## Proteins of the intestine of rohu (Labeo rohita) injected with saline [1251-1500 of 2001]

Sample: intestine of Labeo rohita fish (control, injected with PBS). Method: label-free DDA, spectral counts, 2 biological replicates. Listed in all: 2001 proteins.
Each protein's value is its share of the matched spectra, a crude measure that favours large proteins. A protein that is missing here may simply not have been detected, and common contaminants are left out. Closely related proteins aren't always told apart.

H4Q32_003705 (4-trimethylaminobutyraldehyde dehydrogenase B): 0.019%; ROHU_023327 (Ras-related protein Rab-14): 0.019%; ROHU_035022 (Proteasome subunit beta type-8): 0.019%; ROHU_009205 (Carnitine O-palmitoyltransferase liver isoform): 0.019%; ROHU_012378 (Phosphomannomutase): 0.019%; H4Q32_009240 (PDZ and LIM domain protein 1): 0.019%; ROHU_030701 (Carnitine O-acetyltransferase): 0.019%; ROHU_029715 (Plasma retinol-binding protein II): 0.019%; H4Q32_001554 (Cysteine--tRNA ligase, cytoplasmic): 0.019%; H4Q32_024147 (Lamin-B1): 0.019%; ROHU_017476 (Phosphatidylethanolamine-binding 1): 0.019%; ROHU_019218 (Peroxisomal multifunctional enzyme type 2): 0.019%; H4Q32_010622 (von Willebrand factor A domain-containing protein 5A): 0.019%; ROHU_026422 (Nuclear pore complex protein Nup93): 0.019%; ROHU_036458 (palmitoyl-protein hydrolase): 0.019%; ROHU_018147 (Malate dehydrogenase, cytoplasmic): 0.019%; ROHU_008817 (Flotillin): 0.019%; ROHU_005633 (26S proteasome regulatory subunit 10B): 0.019%; ROHU_015765 (Serine/threonine-protein phosphatase): 0.019%; ROHU_023235 (NADH dehydrogenase [ubiquinone] 1 alpha subcomplex subunit 13): 0.019%; ROHU_027213 (Acyl-coenzyme A thioesterase 1-like protein): 0.019%; ROHU_026138 (Bifunctional UDP-N-acetylglucosamine 2-epimerase/N-acetylmannosamine kinase): 0.019%.
H4Q32_018286 (N-acetylgalactosamine kinase): 0.019%; ROHU_004940 (Semaphorin-1A): 0.019%; ROHU_020582 (NADH dehydrogenase [ubiquinone] 1 beta subcomplex subunit 4): 0.019%; ROHU_010449 (Histidine triad nucleotide-binding 1): 0.019%; ROHU_034661 (SH3 domain-binding glutamic acid-rich-like protein): 0.019%; ROHU_019412 (Acyl-CoA dehydrogenase family member 11): 0.019%; ROHU_005484 (Glypican-1): 0.019%; H4Q32_015511 (RRM domain-containing protein): 0.019%; H4Q32_016410 (Leucine-rich repeat-containing protein 59): 0.019%; H4Q32_030611 (NLR family CARD domain-containing protein 3): 0.019%; H4Q32_002942 (Tripartite motif-containing protein 16): 0.019%; ROHU_023136 (RNA helicase): 0.019%; EIF3D (Eukaryotic translation initiation factor 3 subunit D): 0.019%; ROHU_008172 (Glutathione S-transferase A-like protein): 0.019%; ROHU_036527 (Lipopolysaccharide-responsive and beige-like anchor): 0.019%; ROHU_026334 (Guanine nucleotide-binding G(O) subunit alpha isoform X2): 0.019%; ROHU_017009 (Deoxynucleoside triphosphate triphosphohydrolase SAMHD1-like protein): 0.019%; ROHU_014286 (Unconventional myosin-VIIa): 0.019%; ROHU_012211 (Exportin-2): 0.019%; H4Q32_009964 (Myosin-11): 0.019%; H4Q32_003181 (D-amino-acid oxidase): 0.019%; ROHU_006013 (Ribose-phosphate pyrophosphokinase 1): 0.019%.
H4Q32_015300 (High mobility group protein B2): 0.019%; ROHU_024140 (ubiquitinyl hydrolase 1): 0.019%; H4Q32_004066 (40S ribosomal protein S28): 0.019%; H4Q32_011666 (Myosin regulatory light polypeptide 9): 0.019%; ROHU_031155 (Low molecular weight phosphotyrosine protein phosphatase): 0.019%; ROHU_009296 (Sterol carrier protein 2): 0.019%; ROHU_007838 (Lambda-crystallin-like protein): 0.019%; H4Q32_001745 (Dehydrogenase reductase SDR family member 4-like protein): 0.019%; H4Q32_007683 (Heparin cofactor 2): 0.019%; ROHU_002963 (Uridylate-specific endoribonuclease): 0.019%; H4Q32_016732 (Transforming growth factor beta-1-induced transcript 1 protein): 0.019%; H4Q32_021330 (Spondin-2): 0.019%; ROHU_006395 (Serine/arginine-rich splicing factor 3): 0.019%; H4Q32_013395 (Phenylalanine--tRNA ligase beta subunit): 0.019%; ROHU_005693 (Enoyl-CoA delta isomerase 1, mitochondrial): 0.019%; H4Q32_028388 (FACT complex subunit SSRP1): 0.019%; A0A498P3I9 (Dynamin-1-like protein): 0.019%; ROHU_014549 (ADP-ribosylation factor 6): 0.019%; ROHU_035655 (Pecanex-like protein): 0.019%; ROHU_030847 (Dolichyl-diphosphooligosaccharide--protein glycosyltransferase subunit KCP2): 0.019%; H4Q32_008410 (Cell surface A33 antigen): 0.019%; H4Q32_018993 (NADH dehydrogenase [ubiquinone] 1 alpha subcomplex subunit 2): 0.019%.
H4Q32_017315 (CKLF-like MARVEL transmembrane domain-containing protein 6): 0.019%; H4Q32_023092 (60S ribosomal protein L37a): 0.019%; ROHU_030800 (RNA helicase): 0.019%; H4Q32_006601 (Large ribosomal subunit protein P1): 0.019%; ROHU_024322 (Inosine-5-monophosphate dehydrogenase 1b-like isoform X4): 0.018%; ROHU_020824 (Insulin-like growth factor 2 mRNA-binding 3 isoform X2): 0.018%; H4Q32_004670 (Band 4.1-like protein 3): 0.018%; ROHU_014354 (RNA helicase): 0.018%; H4Q32_014141 (Src substrate cortactin): 0.018%; ROHU_010637 (Uncharacterized protein): 0.018%; ROHU_026490 (Protein SEC13 homolog): 0.018%; ROHU_036489 (Talin-2 isoform X1): 0.017%, seen in 1 of 2; ROHU_018877 (Nap-like protein): 0.017%; ROHU_025340 (Large neutral amino acids transporter small subunit 3-like protein): 0.017%; ROHU_025639 (N-acylneuraminate cytidylyltransferase): 0.017%; ROHU_010769 (Nap-like protein): 0.016%; ROHU_030200 (peptidylprolyl isomerase): 0.016%; ROHU_012599 (COP9 signalosome complex subunit 7a-like protein): 0.016%; ROHU_009312 (Ferritin): 0.016%; A0A498LGY3 (Enhancer of rudimentary homolog): 0.016%; ROHU_026852 (Protein phosphatase 1B): 0.016%; ROHU_011891 (Echinoderm microtubule-associated-like 2 isoform X1): 0.016%.
ROHU_034125 (F-box only 22-like protein): 0.016%; ROHU_011881 (Unconventional myosin-Ic-like isoform X1): 0.016%; H4Q32_012515 (Guanine nucleotide-binding protein G(I)/G(S)/G(T) subunit beta-1): 0.016%; H4Q32_018063 (Beta-2-syntrophin): 0.016%; ROHU_021900 (Echinoderm microtubule-associated-like 4): 0.016%; ROHU_029844 (N(G),N(G)-dimethylarginine dimethylaminohydrolase 1): 0.016%; ROHU_036843 (RNA helicase): 0.016%; ROHU_015258 (Alpha-L-fucosidase): 0.016%; ROHU_029358 (Carboxylic ester hydrolase): 0.016%; H4Q32_027743 (E3 ubiquitin-protein ligase TRIM35): 0.016%; H4Q32_020952 (non-specific serine/threonine protein kinase): 0.016%; ROHU_025120 (Phosphatidylinositide phosphatase SAC1-B): 0.016%; H4Q32_011310 (Neutral alpha-glucosidase C): 0.016%; H4Q32_007632 (Transmembrane emp24 domain-containing protein 7): 0.016%; H4Q32_005996 (Histone deacetylase 1-B): 0.016%; H4Q32_001063 (IST1 homolog): 0.016%; H4Q32_014522 (Cytosolic 5'-nucleotidase 1B): 0.016%; H4Q32_000171 (60S ribosomal protein L32): 0.016%; H4Q32_002033 (Splicing factor 3B subunit 2): 0.016%; H4Q32_025782 (Ran-binding protein 6): 0.016%; ROHU_009626 (SUMO-activating enzyme subunit 2): 0.016%; ROHU_025357 (Catenin alpha-2): 0.016%.
ROHU_016586 (Isoleucine--tRNA cytoplasmic): 0.016%; ROHU_036151 (26S proteasome non-ATPase regulatory subunit 7): 0.016%; ATP8 (ATP synthase complex subunit 8): 0.016%; ROHU_005878 (26S proteasome non-ATPase regulatory subunit 1): 0.016%; ROHU_030855 (Toll-like receptor 13): 0.016%; ROHU_021706 (Cathepsin Z-like protein): 0.016%; ROHU_019954 (Transducin beta 2): 0.016%; ROHU_006343 (Cell surface glyco MUC18-like isoform X1): 0.016%; ROHU_008203 (X-ray repair cross-complementing 5): 0.016%; ROHU_025300 (Hydroxyacylglutathione hydrolase, mitochondrial): 0.016%; ROHU_010072 (Dynein light intermediate chain): 0.016%; ROHU_006761 (Tyrosine--tRNA ligase): 0.016%; ROHU_022915 (NADH dehydrogenase [ubiquinone] iron-sulfur protein 4, mitochondrial): 0.016%; ROHU_023212 (NADH dehydrogenase [ubiquinone] 1 alpha subcomplex subunit 5): 0.016%; ROHU_021325 (Adenosylhomocysteinase 3): 0.016%; H4Q32_003899 (60S ribosomal protein L5): 0.016%; ROHU_022117 (Vitelline membrane outer layer 1-like protein): 0.016%; ROHU_035388 (Microtubule-associated protein RP/EB family member 1): 0.016%; ROHU_011343 (DNA damage-binding protein 1): 0.016%; ROHU_022513 (D-aminoacyl-tRNA deacylase): 0.016%; ROHU_019421 (FAM49B): 0.016%; ROHU_008391 (Proteasome subunit alpha type-1): 0.016%.
H4Q32_002018 (Kynurenine/alpha-aminoadipate aminotransferase, mitochondrial): 0.016%; ROHU_019818 (Ras-related Rab-1A): 0.016%; ROHU_020753 (Large ribosomal subunit protein uL5): 0.016%; ROHU_012488 (Phospholipase A2): 0.016%; ROHU_025186 (Carboxylic ester hydrolase): 0.016%; H4Q32_006314 (Cytosolic non-specific dipeptidase): 0.016%; ROHU_022705 (Histone H1): 0.016%; ROHU_011378 (ERO1-like protein alpha): 0.016%; H4Q32_013413 (Alpha-actinin-4): 0.016%; ROHU_007918 (non-specific serine/threonine protein kinase): 0.016%; ROHU_032672 (Gamma-aminobutyric acid receptor subunit alpha-2-like isoform X2): 0.016%; ROHU_012708 (WD repeat-containing 47-like protein): 0.016%; ROHU_015132 (SLAM family member 7-like isoform X1): 0.016%; ROHU_014473 (Neuroblast differentiation-associated AHNAK isoform X1): 0.016%; ROHU_036029 (Histone acetyltransferase KAT8): 0.016%; ROHU_005451 (Glycerol kinase 5): 0.016%; ROHU_015590 (Regucalcin): 0.016%; ROHU_013534 (Sulfotransferase): 0.016%; ROHU_024122 (Large neutral amino acids transporter small subunit 2): 0.016%; H4Q32_020083 (60S ribosomal protein L22-like 1): 0.016%; H4Q32_030784 (Microfibrillar-associated protein 2): 0.016%; ROHU_009547 (Butyrophilin subfamily 1 member A1-like isoform X2): 0.016%.
ROHU_027171 (PRKCA-binding protein): 0.016%; ROHU_009246 (Tyrosine-protein kinase): 0.016%; ROHU_029453 (peptidylprolyl isomerase): 0.016%; ROHU_030605 (Serine/arginine-rich splicing factor 5): 0.016%; ROHU_029432 (Phosphoinositide phospholipase C): 0.016%; ROHU_010773 (Elastin): 0.016%; ROHU_005899 (NADH dehydrogenase [ubiquinone] 1 subunit C2): 0.016%; ROHU_005153 (Thymocyte nuclear protein 1): 0.016%; ROHU_020512 (Syncollin): 0.016%; ROHU_014878 (Endophilin-A2): 0.016%; ROHU_014733 (Death-associated 1): 0.016%; H4Q32_015872 (Constitutive coactivator of PPAR-gamma-like protein 2): 0.016%; H4Q32_015161 (Microsomal glutathione S-transferase 3): 0.016%; H4Q32_005982 (NADH dehydrogenase [ubiquinone] iron-sulfur protein 6, mitochondrial): 0.016%; H4Q32_021022 (O-acetyl-ADP-ribose deacetylase MACROD1): 0.016%; H4Q32_008899 (protein-serine/threonine phosphatase): 0.016%; H4Q32_016927 (Prostasin): 0.016%; H4Q32_007303 (non-specific serine/threonine protein kinase): 0.016%; H4Q32_001057 (Dipeptidase): 0.016%; H4Q32_011764 (Paralemmin-3): 0.016%; H4Q32_004624 (Phospholipid hydroperoxide glutathione peroxidase): 0.016%; ROHU_024355 (Aminopeptidase): 0.016%.
H4Q32_003435 (14-3-3-like protein 1): 0.016%; H4Q32_006444 (Protein S100-A11): 0.016%; H4Q32_015259 (40S ribosomal protein S30): 0.016%; H4Q32_004584 (NADH dehydrogenase [ubiquinone] flavoprotein 2, mitochondrial): 0.016%; H4Q32_002077 (Butyrophilin subfamily 1 member A1): 0.016%; ROHU_008715 (Eukaryotic translation initiation factor 5A): 0.016%; ROHU_032978 (C-C motif chemokine 8-like protein): 0.016%; ROHU_011497 (NADH dehydrogenase [ubiquinone] 1 beta subcomplex subunit 8, mitochondrial): 0.016%; ROHU_029908 (TAR DNA-binding protein 43): 0.016%; ROHU_029922 (Phosphatidylinositol-binding clathrin assembly protein): 0.016%; ROHU_027635 (Drebrin A isoform X1): 0.016%; H4Q32_007810 (Methyl-CpG-binding protein 2): 0.016%; H4Q32_025905 (Nuclear pore complex protein Nup155): 0.016%; H4Q32_016500 (Medium-chain acyl-CoA ligase ACSF2, mitochondrial): 0.016%; H4Q32_016345 (mitogen-activated protein kinase kinase): 0.016%; H4Q32_013282 (Sister chromatid cohesion PDS5-like protein): 0.016%; H4Q32_011048 (UDP-N-acetylglucosamine 4-epimerase): 0.016%; H4Q32_000038 (Interferon-induced protein 44-like): 0.016%; ROHU_015628 (Zyxin): 0.016%; ROHU_036079 (Cathepsin D-like protein): 0.016%; ROHU_007050 (Serine/arginine-rich splicing factor 9): 0.016%; H4Q32_003671 (Annexin): 0.016%.
ROHU_021861 (Protein kinase C): 0.016%; ROHU_019633 (Alkaline phosphatase): 0.016%; ROHU_020580 (lysozyme): 0.016%; ROHU_023082 (Methylmalonyl-CoA mutase, mitochondrial): 0.016%; ROHU_014038 (Laminin subunit beta-4): 0.016%; ROHU_006026 (Glyoxalase domain-containing protein 5): 0.016%; ROHU_016474 (EMI domain-containing 1-like isoform X2): 0.016%; ROHU_017222 (RNA helicase): 0.016%; ROHU_035464 (Clathrin interactor 1-like protein): 0.016%; H4Q32_002909 (PID domain-containing protein): 0.016%; H4Q32_006189 (Fatty acid-binding protein, heart): 0.016%; ROHU_020573 (Pyruvate dehydrogenase E1 component subunit alpha): 0.016%; H4Q32_014262 (Signal recognition particle receptor subunit alpha): 0.016%; ROHU_013743 (Poly(RC)-binding 2): 0.016%; ROHU_034614 (Histone H2A): 0.016%; ROHU_032977 (EH domain-containing 3): 0.016%; H4Q32_013056 (Dehydrogenase/reductase SDR family member 11): 0.016%; ROHU_009527 (NADPH--hemoprotein reductase): 0.016%; H4Q32_000861 (Serine/threonine-protein phosphatase): 0.016%; ROHU_008823 (Putative tapasin (Tpsn)): 0.016%; ROHU_017371 (Myosin-2 heavy chain-like protein): 0.016%; H4Q32_005035 (GTPase IMAP family member 8): 0.015%.
ROHU_006033 (DNA helicase): 0.015%; ROHU_011884 (Phosphatidylinositol transfer protein alpha isoform): 0.015%; ROHU_034747 (2-oxoisovalerate dehydrogenase subunit alpha): 0.015%; H4Q32_026591 (UBX domain-containing protein 4): 0.015%; ROHU_036135 (Eukaryotic translation initiation factor 5B): 0.015%; ROHU_016526 (Transcription factor BTF3): 0.015%; ROHU_019591 (Histamine N-methyltransferase): 0.015%; H4Q32_013214 (E3 ubiquitin-protein ligase rnf213-alpha): 0.015%; H4Q32_010751 (D-aspartate oxidase): 0.015%; H4Q32_019850 (Nuclease EXOG, mitochondrial): 0.015%; H4Q32_000900 (14-3-3 protein epsilon): 0.015%; ROHU_006814 (COP9 signalosome complex subunit 6): 0.015%; ROHU_011682 (omega-amidase): 0.015%; H4Q32_013118 (creatine kinase): 0.015%; ROHU_027242 (Kinesin KIF25): 0.015%; H4Q32_016387 (Galactokinase): 0.015%; ROHU_016774 (Malic enzyme): 0.015%; ROHU_018894 (histidine--tRNA ligase): 0.015%; H4Q32_004604 (Tropomyosin alpha-4 chain): 0.015%; H4Q32_013227 (Nuclear receptor-interacting protein 1): 0.015%; H4Q32_013682 (Nuclear pore complex protein Nup205): 0.015%; H4Q32_000514 (Signal transducer and activator of transcription): 0.015%.
QRSL1 (Glutamyl-tRNA(Gln) amidotransferase subunit A, mitochondrial): 0.015%, seen in 1 of 2; ROHU_006486 (F-box only 2-like protein): 0.013%; H4Q32_003253 (Transcriptional activator protein Pur-beta): 0.013%; GMPR (GMP reductase): 0.013%; H4Q32_008910 (Serine/threonine-protein phosphatase 2A 56 kDa regulatory subunit delta isoform): 0.013%; H4Q32_026024 (short-chain acyl-CoA dehydrogenase): 0.013%; ROHU_019383 (Leucine-rich PPR motif-containing protein, mitochondrial): 0.013%; ROHU_020625 (GDP-mannose 4,6 dehydratase): 0.013%.